# Felis catus MYO1B – Myosin IB

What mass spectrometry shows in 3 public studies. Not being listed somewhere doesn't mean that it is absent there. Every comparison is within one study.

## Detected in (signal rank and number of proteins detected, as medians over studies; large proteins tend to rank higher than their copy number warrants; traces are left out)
- skeletal muscle — rank 570 of 2100 (1 study)
- oocytes — rank 1300 of 3200 (1 study)
- connective tissue — rank 1000 of 1800 (1 study)
- renal medulla — rank 1500 of 2400 (1 study)